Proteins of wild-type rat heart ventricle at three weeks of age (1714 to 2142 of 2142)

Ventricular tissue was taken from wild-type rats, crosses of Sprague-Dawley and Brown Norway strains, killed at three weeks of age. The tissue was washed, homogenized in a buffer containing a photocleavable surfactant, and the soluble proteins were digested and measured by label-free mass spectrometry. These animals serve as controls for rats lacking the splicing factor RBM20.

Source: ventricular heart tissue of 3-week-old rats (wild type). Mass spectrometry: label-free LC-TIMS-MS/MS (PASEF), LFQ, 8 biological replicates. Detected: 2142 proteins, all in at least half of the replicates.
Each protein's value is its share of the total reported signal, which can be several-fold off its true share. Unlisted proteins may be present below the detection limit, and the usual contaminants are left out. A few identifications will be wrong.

1714. Eif1a; 12 ppm
1715. Adgrf5; 12 ppm
1716. Rab8a/Rab8b; 12 ppm
1717. Gss; 12 ppm
1718. Hpdl; 12 ppm
1719. Ufc1; 12 ppm
1720. Lgals3; 12 ppm
1721. Chid1; 12 ppm
1722. Minpp1; 12 ppm
1723. Adcy5; 12 ppm
1724. Pde2a; 12 ppm
1725. Gatm; 12 ppm
1726. Preb; 12 ppm
1727. Osgepl1; 12 ppm
1728. Rrad; 12 ppm
1729. Selenot; 12 ppm
1730. Ca4; 12 ppm
1731. Ucp3; 12 ppm
1732. Prkra; 12 ppm
1733. Abcb6; 12 ppm
1734. Ube2g1; 12 ppm
1735. Sart1; 12 ppm
1736. Wdr26; 12 ppm
1737. Git1; 12 ppm
1738. Ssr1; 12 ppm
1739. Usp19; 12 ppm
1740. Stmn1; 12 ppm
1741. Ppp6c; 12 ppm
1742. Pi4ka; 11 ppm
1743. Usp4; 11 ppm
1744. Galt; 11 ppm
1745. Cyth1; 11 ppm
1746. Cd2ap; 11 ppm
1747. Yif1b; 11 ppm
1748. Mbnl2; 11 ppm
1749. Akap13; 11 ppm
1750. Mapre3; 11 ppm
1751. Gsk3a; 11 ppm
1752. Prkacb; 11 ppm
1753. Cfi; 11 ppm
1754. Slc4a3; 11 ppm
1755. Rap2b; 11 ppm
1756. Ebf1; 11 ppm
1757. Stat5b; 11 ppm
1758. Dus3l; 11 ppm
1759. Far1; 11 ppm
1760. Fdps; 11 ppm
1761. Rufy3; 11 ppm
1762. Bax; 11 ppm
1763. Pde4d; 11 ppm
1764. Igbp1; 11 ppm
1765. Txn2; 11 ppm
1766. Mfge8; 11 ppm
1767. Cast; 11 ppm
1768. Fbxo30; 11 ppm
1769. Ncln; 11 ppm
1770. Dynlt1; 11 ppm
1771. Nup98; 11 ppm
1772. Ubac1; 11 ppm
1773. Serpina3m; 11 ppm
1774. Tuba1c; 11 ppm
1775. Nif3l1; 11 ppm
1776. Lyz1; 11 ppm
1777. Gnpat; 11 ppm
1778. Hsdl1; 11 ppm
1779. Pelp1; 11 ppm
1780. Pds5a; 11 ppm
1781. Gorab; 11 ppm
1782. ifitm3; 11 ppm
1783. Rps27l; 10 ppm
1784. Fip1l1; 10 ppm
1785. Ctnnbl1; 10 ppm
1786. Hmox2; 10 ppm
1787. Irf2bpl; 10 ppm
1788. Vps33a; 10 ppm
1789. Lias; 10 ppm
1790. Stx8; 10 ppm
1791. Ehhadh; 10 ppm
1792. Hgs; 10 ppm
1793. Timmdc1; 10 ppm
1794. Lima1; 10 ppm
1795. Hdgfl3; 10 ppm
1796. Rer1; 10 ppm
1797. Arhgef1; 10 ppm
1798. Mta1; 10 ppm
1799. Acyp2; 10 ppm
1800. Pdpk1; 10 ppm
1801. Fkbp9; 10 ppm
1802. Pde12; 10 ppm
1803. Smu1; 10 ppm
1804. Arl2; 10 ppm
1805. Sumo2; 10 ppm
1806. Brcc3; 10 ppm
1807. Tmod2; 9.9 ppm
1808. Vamp5; 9.9 ppm
1809. Nup54; 9.9 ppm
1810. Trip10; 9.9 ppm
1811. Acat2; 9.8 ppm
1812. Atp2a3; 9.8 ppm
1813. Rnf114; 9.7 ppm
1814. Atp6v0a1; 9.7 ppm
1815. B0BNC9 (Quinone oxidoreductase-like protein 2); 9.7 ppm
1816. Golga5; 9.7 ppm
1817. Ndufaf5; 9.7 ppm
1818. Gstm5; 9.7 ppm
1819. Lrrfip1; 9.7 ppm
1820. Plcb3; 9.6 ppm
1821. Gorasp2; 9.6 ppm
1822. Vac14; 9.6 ppm
1823. Nt5c3b; 9.6 ppm
1824. Akap8; 9.6 ppm
1825. Mrpl42; 9.6 ppm
1826. Marcksl1; 9.5 ppm
1827. Csrp2; 9.5 ppm
1828. Smarce1; 9.5 ppm
1829. Tmem126b; 9.4 ppm
1830. Atg3; 9.4 ppm
1831. Srsf6; 9.4 ppm
1832. Cuta; 9.3 ppm
1833. Nagk; 9.3 ppm
1834. Dmac2l; 9.3 ppm
1835. Tmco1; 9.2 ppm
1836. Ndc1; 9.2 ppm
1837. Vps36; 9.1 ppm
1838. Aldoc; 9 ppm
1839. Ninj1; 9 ppm
1840. Cnnm4; 8.9 ppm
1841. Ap2s1; 8.9 ppm
1842. Slc25a15; 8.9 ppm
1843. Snx17; 8.9 ppm
1844. Msrb2; 8.8 ppm
1845. Ablim2; 8.8 ppm
1846. Alkbh3; 8.8 ppm
1847. Maea; 8.7 ppm
1848. Gsta6; 8.7 ppm
1849. Nde1/Ndel1; 8.7 ppm
1850. Sgpl1; 8.7 ppm
1851. Washc2; 8.7 ppm
1852. Exoc4; 8.6 ppm
1853. Renbp; 8.6 ppm
1854. Hspa14; 8.6 ppm
1855. Hmgn2; 8.6 ppm
1856. Pex14; 8.6 ppm
1857. Smndc1; 8.6 ppm
1858. Camk1; 8.6 ppm
1859. Thoc6; 8.6 ppm
1860. Tubb3; 8.6 ppm
1861. Nup35; 8.5 ppm
1862. Gga3; 8.4 ppm
1863. Atp1a3; 8.4 ppm
1864. Scrn2; 8.4 ppm
1865. Patl1; 8.4 ppm
1866. Fmod; 8.4 ppm
1867. Mospd1; 8.4 ppm
1868. Plrg1; 8.4 ppm
1869. P3h1; 8.4 ppm
1870. Serping1; 8.3 ppm
1871. Glo1; 8.3 ppm
1872. Ube2z; 8.3 ppm
1873. Wbp11; 8.3 ppm
1874. Dad1; 8.3 ppm
1875. Sfxn1; 8.3 ppm
1876. Akt2; 8.3 ppm
1877. Tpm2; 8.2 ppm
1878. Retsat; 8.2 ppm
1879. Ripor1; 8.2 ppm
1880. Ogfr; 8.2 ppm
1881. Trmt10c; 8.2 ppm
1882. Atp6v1c1; 8.2 ppm
1883. Hpca/Ncald; 8.2 ppm
1884. Tubg1; 8.1 ppm
1885. Eif2d; 8.1 ppm
1886. Ccdc50; 8.1 ppm
1887. Sumo1; 8.1 ppm
1888. Galns; 8.1 ppm
1889. Ndrg1; 8.1 ppm
1890. Slc25a18; 8.1 ppm
1891. Gatc; 8.1 ppm
1892. Cux1; 8 ppm
1893. Hspbp1; 7.9 ppm
1894. Ric8a; 7.9 ppm
1895. Crip1; 7.9 ppm
1896. Nr3c1; 7.9 ppm
1897. Adprh; 7.9 ppm
1898. Zfr; 7.8 ppm
1899. Mlh1; 7.7 ppm
1900. Ncbp1; 7.7 ppm
1901. Polr2e; 7.7 ppm
1902. Gstm1; 7.7 ppm
1903. Ufsp2; 7.7 ppm
1904. Rheb; 7.6 ppm
1905. Dnmt3a; 7.6 ppm
1906. Igsf1; 7.5 ppm
1907. Hax1; 7.5 ppm
1908. Gata4; 7.4 ppm
1909. Rae1; 7.4 ppm
1910. Nudcd2; 7.3 ppm
1911. Thbs4; 7.3 ppm
1912. Commd5; 7.2 ppm
1913. Exoc6; 7.2 ppm
1914. Itm2c; 7.2 ppm
1915. Gfpt2; 7.2 ppm
1916. Afap1l1; 7.1 ppm
1917. Atp6v1f; 7.1 ppm
1918. Ccdc90b; 7.1 ppm
1919. Itpr1; 7 ppm
1920. Pycr2; 7 ppm
1921. Dnajc8; 7 ppm
1922. Cdc73; 7 ppm
1923. Cnp; 7 ppm
1924. Ylpm1; 6.9 ppm
1925. Psmb10; 6.9 ppm
1926. Gak; 6.9 ppm
1927. Fem1a; 6.9 ppm
1928. Ada; 6.8 ppm
1929. Habp4; 6.8 ppm
1930. Tcp11l2; 6.8 ppm
1931. Chkb; 6.8 ppm
1932. Ptgfrn; 6.8 ppm
1933. Lgmn; 6.8 ppm
1934. Ralb; 6.7 ppm
1935. Tbcel; 6.7 ppm
1936. Arl1; 6.7 ppm
1937. Tmem33; 6.7 ppm
1938. Stambp; 6.7 ppm
1939. Wipi2; 6.6 ppm
1940. Tamm41; 6.6 ppm
1941. Nisch; 6.6 ppm
1942. Araf; 6.5 ppm
1943. Pcnp; 6.5 ppm
1944. Apeh; 6.5 ppm
1945. Lxn; 6.5 ppm
1946. Chchd4; 6.5 ppm
1947. Htt; 6.4 ppm
1948. Hmga1; 6.4 ppm
1949. Tkfc; 6.3 ppm
1950. Iws1; 6.3 ppm
1951. Naa35; 6.3 ppm
1952. Babam1; 6.3 ppm
1953. Rbp4; 6.2 ppm
1954. Snrpc; 6.2 ppm
1955. Elac2; 6.2 ppm
1956. Snap29; 6.2 ppm
1957. Azi2; 6.2 ppm
1958. Wasl; 6.2 ppm
1959. Ykt6; 6.1 ppm
1960. C6; 6.1 ppm
1961. Gpat3; 6.1 ppm
1962. Gar1; 6.1 ppm
1963. Ppp1r2; 6.1 ppm
1964. Ermp1; 6.1 ppm
1965. Dab2; 6 ppm
1966. Snrpb/Snrpn; 6 ppm
1967. Hacl1; 6 ppm
1968. Hsbp1; 6 ppm
1969. Pisd; 6 ppm
1970. Arfgef2; 6 ppm
1971. Nxf1; 6 ppm
1972. Lyrm9; 6 ppm
1973. Psmf1; 6 ppm
1974. Wnk1; 5.9 ppm
1975. Pdcd4; 5.9 ppm
1976. Cog7; 5.9 ppm
1977. Gtf2f1; 5.9 ppm
1978. Yes1; 5.9 ppm
1979. Acot8; 5.8 ppm
1980. Calcoco1; 5.7 ppm
1981. Acsl5; 5.7 ppm
1982. Dbn1; 5.7 ppm
1983. Glrx; 5.7 ppm
1984. Fyb1; 5.7 ppm
1985. Zw10; 5.6 ppm
1986. Exoc3; 5.6 ppm
1987. Ptpn23; 5.6 ppm
1988. Fen1; 5.6 ppm
1989. Raver1; 5.6 ppm
1990. Basp1; 5.6 ppm
1991. Nfia; 5.5 ppm
1992. Ubr5; 5.5 ppm
1993. Asb2; 5.5 ppm
1994. Atg7; 5.5 ppm
1995. Tmed1; 5.5 ppm
1996. Entpd5; 5.4 ppm
1997. Fastkd2; 5.4 ppm
1998. Lztfl1; 5.4 ppm
1999. Cd59; 5.4 ppm
2000. Naa11; 5.3 ppm
2001. Coro1a; 5.3 ppm
2002. Exoc5; 5.3 ppm
2003. Lmf2; 5.3 ppm
2004. Zc3h18; 5.3 ppm
2005. Faah; 5.3 ppm
2006. Vti1b; 5.3 ppm
2007. Rnf2/Ring1; 5.2 ppm
2008. Grb10; 5.2 ppm
2009. Rabif; 5.2 ppm
2010. Arhgef6; 5.2 ppm
2011. Sqstm1; 5.2 ppm
2012. Epdr1; 5.2 ppm
2013. Snu13; 5.2 ppm
2014. Tmem120a; 5.1 ppm
2015. Mink1; 5.1 ppm
2016. Q6MG12 (Uncharacterized protein C6orf136 homolog); 5 ppm
2017. Scn5a; 5 ppm
2018. Gypc; 5 ppm
2019. Alpl; 5 ppm
2020. Galm; 5 ppm
2021. Abcc1; 5 ppm
2022. Emc10; 4.9 ppm
2023. Gstm4; 4.9 ppm
2024. Tap1; 4.9 ppm
2025. Epb41l1; 4.9 ppm
2026. Diaph1; 4.8 ppm
2027. Pdlim4; 4.8 ppm
2028. Crppa; 4.8 ppm
2029. Trak2; 4.7 ppm
2030. Mapk12; 4.7 ppm
2031. Ppp2r2d; 4.7 ppm
2032. Dnm1; 4.7 ppm
2033. Nup107; 4.7 ppm
2034. Eif4ebp1; 4.7 ppm
2035. Rabggtb; 4.6 ppm
2036. Gosr2; 4.6 ppm
2037. Phka1; 4.6 ppm
2038. Pnpla2; 4.6 ppm
2039. Slc7a5; 4.6 ppm
2040. Rab3gap1; 4.6 ppm
2041. Slc38a3; 4.6 ppm
2042. Kif2a; 4.5 ppm
2043. Micos10; 4.5 ppm
2044. Tprkb; 4.5 ppm
2045. Pqbp1; 4.4 ppm
2046. Elp2; 4.4 ppm
2047. Acox3; 4.4 ppm
2048. Pdcl; 4.4 ppm
2049. Ikbkg; 4.4 ppm
2050. Fnbp1; 4.4 ppm
2051. Olfml1; 4.3 ppm
2052. Exoc2; 4.3 ppm
2053. Pip4k2a; 4.3 ppm
2054. Mtfmt; 4.3 ppm
2055. Ppp2r5b; 4.2 ppm
2056. Rab29; 4.2 ppm
2057. Pir; 4.2 ppm
2058. Pdcl3; 4.2 ppm
2059. Srsf5; 4.1 ppm
2060. Cntnap1; 4.1 ppm
2061. Trim63; 4.1 ppm
2062. Babam2; 4.1 ppm
2063. Mvb12a; 4.1 ppm
2064. Abra; 4.1 ppm
2065. Ppme1; 4 ppm
2066. Mtrf1l; 4 ppm
2067. Nup50; 4 ppm
2068. Acsl3; 4 ppm
2069. Poglut1; 3.9 ppm
2070. Tmem214; 3.9 ppm
2071. Lhpp; 3.9 ppm
2072. Clcc1; 3.8 ppm
2073. Tfb1m; 3.8 ppm
2074. Gabarapl2; 3.8 ppm
2075. Prxl2b; 3.7 ppm
2076. Pi4k2a; 3.7 ppm
2077. Senp8; 3.6 ppm
2078. Hexb; 3.6 ppm
2079. Lyrm1; 3.6 ppm
2080. Sult1a1; 3.5 ppm
2081. Esrra; 3.5 ppm
2082. Epn2; 3.4 ppm
2083. F12; 3.4 ppm
2084. Gucy1b1; 3.4 ppm
2085. Pex5; 3.3 ppm
2086. Tmed5; 3.3 ppm
2087. Rtn1; 3.3 ppm
2088. Atl3; 3.3 ppm
2089. Dennd5a; 3.2 ppm
2090. Wipf3; 3.2 ppm
2091. Eloa; 3.1 ppm
2092. Glrx2; 3.1 ppm
2093. Magt1; 3.1 ppm
2094. Enpp1; 3 ppm
2095. Hdgfl2; 3 ppm
2096. Rgcc; 3 ppm
2097. Pacs1; 2.9 ppm
2098. Rab10; 2.9 ppm
2099. Khdrbs3; 2.9 ppm
2100. Creld1; 2.9 ppm
2101. Mapk9; 2.9 ppm
2102. Ptpn1; 2.9 ppm
2103. Yrdc; 2.8 ppm
2104. Dcaf11; 2.8 ppm
2105. Wdsub1; 2.8 ppm
2106. Dr1; 2.7 ppm
2107. Vwf; 2.7 ppm
2108. Shc1; 2.7 ppm
2109. Pdp2; 2.6 ppm
2110. Ppp1r14a; 2.6 ppm
2111. Slc38a2; 2.5 ppm
2112. Rbm10; 2.5 ppm
2113. Mvd; 2.4 ppm
2114. Gmppa; 2.4 ppm
2115. Lrrc57; 2.4 ppm
2116. Mest; 2.3 ppm
2117. Gclc; 2.3 ppm
2118. Atp2b4; 2.3 ppm
2119. Slc25a34; 2.3 ppm
2120. Ube2b; 2.3 ppm
2121. Hikeshi; 2.3 ppm
2122. Apoc1; 2.3 ppm
2123. Fto; 2.3 ppm
2124. Cnot9; 2.2 ppm
2125. Tcn2; 2.2 ppm
2126. Fbp2; 2.1 ppm
2127. Tmem41b; 2.1 ppm
2128. Ppp1r14b; 2 ppm
2129. Yipf5; 2 ppm
2130. Ido1; 2 ppm
2131. Clec2d11; 1.9 ppm
2132. Lrrc8a; 1.9 ppm
2133. Tcaim; 1.8 ppm
2134. Cpd; 1.8 ppm
2135. Phf5a; 1.7 ppm
2136. Mef2a; 1.6 ppm
2137. Ptp4a2/Ptp4a1; 1.5 ppm
2138. Rab3ip; 1.4 ppm
2139. Efemp1; 1.2 ppm
2140. A0JPQ7 (Uncharacterized protein C19orf47 homolog); 1.2 ppm
2141. Vwa1; 1 ppm
2142. Golim4; 1 ppm